**Macaca fascicularis KLC1 Kinesin light chain**

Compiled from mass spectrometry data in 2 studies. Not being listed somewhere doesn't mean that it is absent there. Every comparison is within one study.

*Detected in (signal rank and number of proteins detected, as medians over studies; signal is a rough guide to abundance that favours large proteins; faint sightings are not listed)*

* spinal cord	#620 of 5200 (1 study)
* cerebral cortex	#780 of 5300 (1 study)

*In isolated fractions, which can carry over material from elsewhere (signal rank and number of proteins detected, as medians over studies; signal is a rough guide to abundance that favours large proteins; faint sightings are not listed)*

* cerebral cortex, synaptosomes	#600 of 7900 (1 study)